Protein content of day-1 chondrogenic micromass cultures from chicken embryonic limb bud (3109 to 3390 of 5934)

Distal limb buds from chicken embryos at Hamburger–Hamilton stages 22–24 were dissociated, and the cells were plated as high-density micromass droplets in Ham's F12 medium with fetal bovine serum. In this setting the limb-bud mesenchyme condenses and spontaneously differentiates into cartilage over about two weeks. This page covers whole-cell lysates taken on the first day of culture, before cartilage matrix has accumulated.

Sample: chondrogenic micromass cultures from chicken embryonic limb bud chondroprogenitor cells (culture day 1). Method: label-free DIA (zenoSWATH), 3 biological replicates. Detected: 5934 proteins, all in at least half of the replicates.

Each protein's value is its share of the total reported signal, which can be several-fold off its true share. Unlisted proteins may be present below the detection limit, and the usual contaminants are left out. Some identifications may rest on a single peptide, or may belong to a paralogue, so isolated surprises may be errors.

gene name	accession	description	amount (ppm)	detected in
ORC2	F1NDM4	Origin recognition complex subunit 2	32	3/3
PDXP	F1NC58	Uncharacterized protein	32	3/3
ATXN3L	A0A3Q2U0D7	Ubiquitinyl hydrolase 1	32	3/3
CHMP2B	F1NR65	Charged multivesicular body protein 2b	32	3/3
A0A3Q3AFR2	A0A3Q3AFR2	Uncharacterized protein	32	3/3
SRGAP2	A0A3Q2TYV2	Uncharacterized protein	32	3/3
PITX1	A0A1D5P373	Homeobox protein	32	3/3
PRKG1	A0A1D5PKL6	cGMP-dependent protein kinase	32	3/3
PDDC1	A0A1D5P8M2	Uncharacterized protein	32	3/3
YTHDF2	A0A1D5P778	YTH domain-containing protein	32	3/3
MZT2B	A0A1D5NZK1	Uncharacterized protein	32	3/3
SLC6A19	F1NPI1	Transporter	32	3/3
SAAL1	R4GIB7	Uncharacterized protein	32	3/3
DDX49	A0A1D5PVV4	RNA helicase	32	3/3
EHHADH	A0A3Q3AV17	Enoyl-CoA hydratase	32	3/3
RNPEP	A0A3Q2U611	Leuk-A4-hydro_C domain-containing protein	32	3/3
PRMT7	A0A1D5NW53	Protein arginine N-methyltransferase	32	3/3
SDC1	F1NV24	Syndecan	32	3/3
ZWILCH	E1C3T8	Protein zwilch homolog	32	3/3
ZNF593	Q5ZIT0	C2H2-type domain-containing protein	32	3/3
CLPTM1L	F1NME5	Cleft lip and palate transmembrane protein 1-like protein	32	3/3
SERPINE2	A0A1D5PLJ1	SERPIN domain-containing protein	32	3/3
TNNI1	A0A3Q3B093	Uncharacterized protein	32	3/3
SOS1	A0A1D5PEZ2	Uncharacterized protein	32	3/3
SHMT1	A0A1D5P3J8	Serine hydroxymethyltransferase	32	3/3
DCAF1	A0A1D5NW92	LisH domain-containing protein	32	3/3
PXYLP1	A0A1D5P201	Uncharacterized protein	32	3/3
LOC107053190	A0A1D5P4C7	Amidohydro-rel domain-containing protein	32	3/3
HPCAL1	A0A1D5PIH5	Hippocalcin-like protein 1	32	3/3
CNOT10	A0A1D5PQQ4	CCR4-NOT transcription complex subunit 10	32	3/3
KPNA1	A0A452J830	Importin subunit alpha	32	3/3
FUBP3	A0A3Q2UAQ9	Uncharacterized protein	32	3/3
DHODH	Q5ZHY0	Dihydroorotate dehydrogenase (quinone), mitochondrial	32	3/3
NT5DC3	A0A1D5PNR2	Uncharacterized protein	32	3/3
RPB6	Q9PT88	DNA-directed RNA polymerase II subunit F	32	3/3
DIS3L	F1NKN5	DIS3-like exonuclease 1	32	3/3
RASA3	Q5F442	Uncharacterized protein	32	3/3
TBCE	F1NVX8	Tubulin-folding cofactor E	32	3/3
TBC1D23	F1NP38	TBC1 domain family member 23	32	3/3
ERO1A	A0A1D5P5D8	Uncharacterized protein	32	3/3
NTPCR	Q5ZLG5	Nucleoside-triphosphatase	31	3/3
PRCC	A0A1D5PXQ6	Uncharacterized protein	31	3/3
STK3	A0A1D5PA08	Non-specific serine/threonine protein kinase	31	3/3
DCK	R4GK03	Deoxycytidine kinase	31	3/3
ABAT	E1C8M8	(S)-3-amino-2-methylpropionate transaminase	31	3/3
CWC27	A0A1L1RWB5	PPIase cyclophilin-type domain-containing protein	31	3/3
ANAPC7	E1C8I2	TPR_REGION domain-containing protein	31	3/3
FAP	F1NDP3	Dipeptidyl peptidase 4	31	3/3
ELAC2	F1P100	ElaC homolog protein 2	31	3/3
C5H11orf58	F1NAU3	Small acidic protein	31	3/3
EXOC5	Q5F3N2	Exocyst complex component 5	31	3/3
A0A1L1RV01	A0A1L1RV01	E3 ubiquitin-protein ligase	31	3/3
E1BX64	E1BX64	Chromobox 2	31	3/3
DDX51	A0A1D5PR75	Uncharacterized protein	31	3/3
RBM33	A0A1D5PCJ6	RRM domain-containing protein	31	3/3
ERBIN	A0A1D5P2M9	PDZ domain-containing protein	31	3/3
CMSS1	A0A1D5PES1	Uncharacterized protein	31	3/3
ACAA1	F1NB64	Uncharacterized protein	31	3/3
ABCB7	E1C0W9	Uncharacterized protein	31	3/3
CLASP2	A0A3Q2U2T5	Uncharacterized protein	31	3/3
A0A3Q3AZN5	A0A3Q3AZN5	Uncharacterized protein	31	3/3
ABCB8	A0A1D5P356	Uncharacterized protein	31	3/3
PLXNA1	A0A3Q2U4H8	Sema domain-containing protein	31	3/3
PROSER1	A0A1D5NTE2	Uncharacterized protein	31	3/3
ACAP2	A0A3Q2U396	Arf-GAP with coiled-coil, ANK repeat and PH domain-containing protein 2	31	3/3
EXOC7	E1BT75	Exocyst complex component 7	31	3/3
A0A1D5P662	A0A1D5P662	DNA helicase	31	3/3
ARVCF	A0A3Q2UCR2	Uncharacterized protein	31	3/3
DLG3	A0A3Q2U4B8	Uncharacterized protein	31	3/3
RAP2C	F1P231	Uncharacterized protein	31	3/3
RNASEH2B	A0A1D5PKI1	Ribonuclease H2 subunit B	31	3/3
MCCC2	F1P531	Uncharacterized protein	31	3/3
LNPEP	F1NNE7	Uncharacterized protein	31	3/3
RCJMB04_2p15	Q5ZM67	Protein transport protein Sec24B	31	3/3
PRUNE1	A0A1D5PQG2	DHHA2 domain-containing protein	31	3/3
FECH	A0A1D5NT72	Ferrochelatase	31	3/3
A0A3Q2UQ22	A0A3Q2UQ22	DNA-directed RNA polymerase subunit	31	3/3
BNIP1	F1NC47	Uncharacterized protein	31	3/3
CSNK1G1	A0A3Q3AWM4	Non-specific serine/threonine protein kinase	31	3/3
KIF15	A0A1D5P401	Kinesin motor domain-containing protein	31	3/3
MAP1B	E1C1Q2	Uncharacterized protein	31	3/3
ZNF638	A0A3Q2U071	Uncharacterized protein	31	3/3
UBXN4	A0A1L1RQ64	Uncharacterized protein	31	3/3
SUPV3L1	F1NMV4	ATP-dependent RNA helicase SUPV3L1, mitochondrial	31	3/3
RAF1	A0A452J7W6	RAF proto-oncogene serine/threonine-protein kinase	31	3/3
STK31	A0A3Q2TUH9	Uncharacterized protein	31	2/3
MAP3K20	A0A3Q2U5P7	Protein kinase domain-containing protein	31	3/3
IPO8	A0A1D5PPJ3	Importin N-terminal domain-containing protein	30	3/3
MAK16	E1BX01	Protein MAK16 homolog	30	3/3
GATAD2A	A0A1D5PFQ6	GATA-type domain-containing protein	30	3/3
C30H19orf53	A0A3Q2UAI0	Uncharacterized protein	30	3/3
RIC8B	A0A1D5PF61	Uncharacterized protein	30	3/3
BET1	E1BRC4	t-SNARE coiled-coil homology domain-containing protein	30	3/3
ARL5B	E1BQL0	Uncharacterized protein	30	3/3
DYM	A0A3Q3ASW2	Dymeclin	30	3/3
CAPG	A0A1D5P7X3	Macrophage-capping protein	30	3/3
CHDH	E1C003	Choline dehydrogenase	30	3/3
SMG5	A0A1D5PME4	PINc domain-containing protein	30	3/3
A0A1D5PCT0	A0A1D5PCT0	ENT domain-containing protein	30	3/3
GUK1	A0A1L1RJG1	Guanylate kinase	30	3/3
RREB1	A0A3Q2UG75	Ras-responsive element-binding protein 1	30	3/3
IQGAP2	E1C2F9	Uncharacterized protein	30	3/3
RBM24	E1BZ17	RNA-binding protein 24	30	3/3
AKAP1	E1C1N8	Tudor domain-containing protein	30	3/3
GLMN	A0A1D5PRE1	Uncharacterized protein	30	3/3
MIOS	F1NS24	zinc_ribbon_16 domain-containing protein	30	3/3
Rab27a	D2D3P4	Small monomeric GTPase	30	3/3
DIAPH2	A0A1D5PQG9	Uncharacterized protein	30	3/3
DAPK3	A0A1D5PRN8	Protein kinase domain-containing protein	30	3/3
MORF4L2	F1P0X1	MRG domain-containing protein	30	3/3
LOC100859645	A0A0A0MQ61	Glutathione transferase	30	3/3
EPB41L1	A0A1D5P7E3	FERM domain-containing protein	30	3/3
FUT11	F1NVX3	Alpha-(1,3)-fucosyltransferase	30	3/3
CIAO1	A0A1D5PN77	Probable cytosolic iron-sulfur protein assembly protein CIAO1	30	3/3
MRPS30	F1N9K2	Uncharacterized protein	30	3/3
NDUFAF4	E1C7K8	NADH dehydrogenase [ubiquinone] 1 alpha subcomplex assembly factor 4	30	3/3
LIPA	F1P3J5	Lipase	30	3/3
CWC25	E1BYR4	Cir_N domain-containing protein	30	3/3
TMTC3	A0A1D5PMY7	Dolichyl-phosphate-mannose--protein mannosyltransferase	30	3/3
KIFC1	A5HUJ1	Kinesin-like protein	30	3/3
UROD	F1NBI2	Uroporphyrinogen decarboxylase	30	3/3
EXOG	F1NCN1	Uncharacterized protein	30	3/3
PLA2G4A	A0A1D5NTC1	Phospholipase A2	30	3/3
CTSZ	A0A1D5PFA7	Cathepsin X	30	3/3
LSAMP	O02869	ChLAMP, g11-isoform	30	3/3
LOC107050300	A0A3Q3A5E6	Uncharacterized protein	30	3/3
PRIM2	Q5ZM06	DNA primase large subunit	30	3/3
HBS1L	E1BW59	HBS1-like protein	30	3/3
FNTB	A0A1L1RSD4	Protein farnesyltransferase subunit beta	30	3/3
A0A3Q2U3M1	A0A3Q2U3M1	Uncharacterized protein	30	3/3
HECW2	F1NTZ8	HECT-type E3 ubiquitin transferase	30	3/3
KIFAP3	A0A1L1RRQ3	Uncharacterized protein	30	3/3
GGH	A0A1D5P167	Folate gamma-glutamyl hydrolase	30	3/3
SVIL	E1C8N4	HP domain-containing protein	30	3/3
FAM160B1	A0A1D5P0U6	Uncharacterized protein	30	3/3
A0A3Q2UD98	A0A3Q2UD98	EMI domain-containing protein	30	3/3
RCJMB04_10e2	Q5ZKK9	t-SNARE coiled-coil homology domain-containing protein	30	3/3
COI	A0A0A0R1G6	Cytochrome c oxidase subunit 1	30	3/3
MMGT1	R4GI67	Membrane magnesium transporter	30	3/3
SLC31A1	A0A1D5PYH2	Copper transporter	30	3/3
CDC42EP4	E1BUR1	CRIB domain-containing protein	30	3/3
STK38	E1C8Z7	Uncharacterized protein	30	3/3
ANAPC5	F1NK93	Anaphase-promoting complex subunit 5	30	3/3
CTU2	A0A3Q2U523	Cytoplasmic tRNA 2-thiolation protein 2	30	3/3
NOL12	F1NCS7	Nucleolar protein 12	30	3/3
SLC9A3R2	F1NQR2	Na(+)/H(+) exchange regulatory cofactor NHE-RF	30	3/3
FSBP	A0A1D5NUT3	Myb_DNA-bind_5 domain-containing protein	30	3/3
A0A1D5PN47	A0A1D5PN47	Histone deacetylase 10	30	3/3
TMSB4X	R4GF71	Thymosin beta	30	3/3
TNKS1BP1	A0A3Q2U400	Tankyrase_bdg_C domain-containing protein	30	3/3
UBXN7	A0A3Q2TYN2	UBX domain-containing protein	29	3/3
ARSB	F1P099	Sulfatase domain-containing protein	29	3/3
SPOUT1	F1NK46	Uncharacterized protein	29	3/3
ACSBG2	A0A1D5NXI2	Long-chain-fatty-acid--CoA ligase ACSBG2	29	3/3
A0A1D5NUA6	A0A1D5NUA6	RNA binding motif protein 34	29	3/3
PAAF1	F1NPD7	Proteasomal ATPase-associated factor 1	29	3/3
TOLLIP	F1P006	Toll-interacting protein	29	3/3
NAA35	A0A3Q2UCC5	N-alpha-acetyltransferase 35, NatC auxiliary subunit	29	3/3
RFX2	A0A3Q2UHK2	RFX-type winged-helix domain-containing protein	29	3/3
CERS4	A0A1D5P159	Uncharacterized protein	29	3/3
ANKRD17	A0A1D5PWZ8	ANK_REP_REGION domain-containing protein	29	3/3
PDLIM1	E1C852	Uncharacterized protein	29	3/3
PPP4R2	A0A3Q2UIE7	Serine/threonine-protein phosphatase 4 regulatory subunit 2	29	3/3
CRMP1B	Q71SG3	Collapsin response mediator protein-1B	29	3/3
MGMT	A0A1D5PVC3	6-O-methylguanine-DNA methyltransferase	29	3/3
BANF1	A0A1D5NXY4	Uncharacterized protein	29	3/3
PPIP5K2	A0A1D5P1M9	Inositol hexakisphosphate and diphosphoinositol-pentakisphosphate kinase	29	3/3
PWWP2A	A0A1D5PHW2	PWWP domain-containing protein	29	3/3
ARFGAP2	A0A1D5PQF9	Arf-GAP domain-containing protein	29	3/3
LTN1	A0A1I7Q424	E3 ubiquitin-protein ligase listerin	29	3/3
DCTD	Q5ZJM4	CMP/dCMP-type deaminase domain-containing protein	29	3/3
SHOC2	E1BU15	Leucine-rich repeat protein SHOC-2	29	3/3
CHD7	A0A452J837	DNA helicase	29	3/3
ANK3	A0A1D5P8M1	Uncharacterized protein	29	3/3
A0A3Q3A3Q2	A0A3Q3A3Q2	Uncharacterized protein	29	3/3
BCKDHB	A0A1D5P765	Transket_pyr domain-containing protein	29	3/3
LZTFL1	A0A3Q3B012	Leucine zipper transcription factor-like protein 1	29	3/3
RPRD2	A0A1D5P736	CID domain-containing protein	29	3/3
TMEM115	A0A3Q2TZW6	Uncharacterized protein	29	3/3
GLDC	F1NX32	Glycine cleavage system P protein	29	3/3
STRIP1	A0A1D5PKP4	Uncharacterized protein	29	3/3
NUBP2	A0A3Q2UIT2	Cytosolic Fe-S cluster assembly factor NUBP2	29	3/3
EXOC4	E1BUN2	Exocyst complex component Sec8	29	3/3
PISD	F1NIN3	Phosphatidylserine decarboxylase proenzyme, mitochondrial	29	3/3
TNNI2	E1BUD3	Troponin I, fast skeletal muscle	29	3/3
Q90796	Q90796	Fibrillar collagen NC1 domain-containing protein	29	3/3
Q9I9P1	Q9I9P1	Mothers against decapentaplegic homolog	29	3/3
EHBP1	A0A1D5PJW3	Uncharacterized protein	29	3/3
VHL	R4GLJ6	Uncharacterized protein	29	3/3
POM121C	A0A3Q2UNF7	Uncharacterized protein	29	3/3
CD276	A0A1L1RR39	Uncharacterized protein	29	3/3
PFKFB3	A0A1D5NVH6	6-phosphofructo-2-kinase	29	3/3
USP3	F1NQJ6	Ubiquitin carboxyl-terminal hydrolase	29	3/3
A0A1D5PQ29	A0A1D5PQ29	Myelin protein zero like 1	29	3/3
BRD1	A0A3Q2U221	Uncharacterized protein	29	3/3
VRK3	A0A1D5PJZ1	Protein kinase domain-containing protein	29	3/3
ATAD2	A0A1D5PXZ4	Bromo domain-containing protein	29	3/3
DHX37	A0A3Q2UI05	Activating signal cointegrator 1 complex subunit 3	29	3/3
SH3PXD2B	E1C4J9	Uncharacterized protein	29	3/3
NPC1	F1NQT4	SSD domain-containing protein	29	3/3
ALG9	E1C456	Mannosyltransferase	29	3/3
RCJMB04_18j3	Q5F3F6	Protein kinase domain-containing protein	29	3/3
GTF3C6	Q5ZJY0	TFIIIC_sub6 domain-containing protein	29	3/3
IGF-1R	M1S0Z2	Tyrosine-protein kinase receptor	29	3/3
YJU2	A0A1D5NVE0	Splicing factor YJU2	29	3/3
ME3	E1C740	Malic enzyme	28	3/3
RAB39B	A0A1D5PYP2	Uncharacterized protein	28	3/3
ARBP	O42403	Attachment region binding protein	28	3/3
RIOK2	F1NNG4	Non-specific serine/threonine protein kinase	28	3/3
CD47	Q5ZL65	Integrin-associated protein	28	3/3
PARD3	A0A1D5P087	Uncharacterized protein	28	3/3
A0A1D5P4L5	A0A1D5P4L5	Cytochrome c	28	3/3
PEX14	A0A1L1RS61	Peroxin-14	28	3/3
PHF10	A0A1D5NX83	PHD finger protein 10	28	3/3
WTAP	E1BV94	Female-lethal(2)D homolog	28	3/3
KCTD10	F1NW24	BTB domain-containing protein	28	3/3
NFATC1	A0A1D5PNG2	RHD domain-containing protein	28	3/3
LRCH1	A0A3Q2U6W2	Calponin-homology (CH) domain-containing protein	28	3/3
LOC100859302	A0A3Q2U797	TFIIS N-terminal domain-containing protein	28	3/3
CDH2	A0A3Q2UGT3	Cadherin-2	28	3/3
ITGA8	A0A3Q3A605	Integrin alpha-8	28	3/3
EIF4ENIF1	E1BTK8	Uncharacterized protein	28	3/3
RBSN	A0A3Q3AB84	Uncharacterized protein	28	3/3
SLC25A39	A0A1D5NTM6	Uncharacterized protein	28	3/3
KDM2A	A0A1D5NW01	Uncharacterized protein	28	3/3
CCDC88A	A0A1D5P3D8	Calponin-homology (CH) domain-containing protein	28	3/3
ENG	A0A1D5PAE0	ZP domain-containing protein	28	3/3
RNGTT	A0A1D5NU93	mRNA-capping enzyme	28	3/3
MFF	A0A1D5PBQ1	Uncharacterized protein	28	3/3
ERC1	A0A1D5NYM8	Uncharacterized protein	28	3/3
FN3KRP	R4GG02	Protein-ribulosamine 3-kinase	28	3/3
TDG	A0A1D5NXT7	UDG domain-containing protein	28	3/3
APPL2	A0A3Q2TYX8	Uncharacterized protein	28	3/3
RCJMB04_4k20	Q5ZLV9	Brix domain-containing protein 2	28	3/3
NEK7	Q5F3P1	Protein kinase domain-containing protein	28	3/3
ALG2	F1NWX1	Alpha-1,3/1,6-mannosyltransferase ALG2	28	3/3
KANK4	A0A3Q2U9Y8	ANK_REP_REGION domain-containing protein	28	3/3
DHX35	E1C4U5	RNA helicase	28	3/3
NANS	Q5ZMH8	AFP-like domain-containing protein	28	3/3
HEXA	A0A1L1RT07	Beta-N-acetylhexosaminidase	28	3/3
TRIO	A0A1D5NZW8	Non-specific serine/threonine protein kinase	28	3/3
AHCYL1	Q5F3Q3	AdoHcyase_NAD domain-containing protein	28	3/3
MRPS12	A0A1D5NVZ0	Uncharacterized protein	28	3/3
ETV6	F1NRC2	Uncharacterized protein	28	3/3
MOSPD2	F1NHN4	Uncharacterized protein	28	3/3
NQO2	R4GLI9	Flavodoxin_2 domain-containing protein	28	3/3
PI4KA	A0A1D5NUD3	Uncharacterized protein	28	3/3
GMDS	A0A1D5PD70	GDP-D-mannose dehydratase	28	3/3
HERC2	E1BW48	HECT-type E3 ubiquitin transferase	28	3/3
TMEM101	A0A1D5PDS8	Uncharacterized protein	28	3/3
ELP2	A0A1D5NVT8	Elongator complex protein 2	28	3/3
F1NG23	F1NG23	Uncharacterized protein	28	3/3
DAZAP1	Q5ZM92	Uncharacterized protein	28	3/3
FFAR3a	A0A0C4WMI0	Free fatty acid receptor 3a	28	2/3
ZFAND6	E1BYN2	Uncharacterized protein	28	3/3
SRI	A0A1D5PE56	Uncharacterized protein	28	3/3
AFAP1	E1C282	Actin filament-associated protein 1	28	3/3
GTF2A1	A1IIE6	General transcription facter IIA subunit 1 variant 1	28	3/3
TAMM41	E1BUW5	Phosphatidate cytidylyltransferase, mitochondrial	28	3/3
LOC107056280	A0A3Q2UPE2	ADF-H domain-containing protein	28	3/3
ARMC8	A0A1D5PP06	Armadillo repeat-containing protein 8	28	3/3
CCDC59	R4GL69	Uncharacterized protein	28	3/3
CASC4	A0A1D5PFD3	Golgi membrane protein 2	28	3/3
NADB-LER5	A0A2Z5EM90	NADB-LER5	28	3/3
SHCBP1	F1NT27	Beta_helix domain-containing protein	28	3/3
RPP25L	A0A1D5P620	Alba domain-containing protein	28	3/3
BCL2L13	E1BXS1	Uncharacterized protein	28	3/3
DIP2B	A0A3Q2U035	DMAP_binding domain-containing protein	27	3/3
FZ2	Q6WJ01	Frizzled-2	27	3/3
A0A3Q2U1X8	A0A3Q2U1X8	Microsomal signal peptidase 25 kDa subunit	27	3/3
FBLN2	F1NWN4	Uncharacterized protein	27	3/3
FKBP15	F1NNV4	Peptidylprolyl isomerase	27	3/3
NECAP2	A0A1L1S0X6	DUF1681 domain-containing protein	27	3/3
LOC101748851	A0A1D5P2F6	Serine/threonine-protein phosphatase	27	3/3
CNOT11	A0A1D5PEY3	CCR4-NOT transcription complex subunit 11	27	3/3
PLPP3	E1C944	acidPPc domain-containing protein	27	3/3
ALG3	F1P0T5	Dol-P-Man:Man(5)GlcNAc(2)-PP-Dol alpha-1,3-mannosyltransferase	27	3/3
TBC1D10A	A0A1D5PJC1	Rab-GAP TBC domain-containing protein	27	3/3
KIF6	A0A3Q2U933	Kinesin-like protein	27	3/3
KPNA5	E1C4J0	IBB domain-containing protein	27	3/3
THBS4	F1NBP0	Uncharacterized protein	27	3/3
GLE1	E1BT81	GLE1-like protein	27	3/3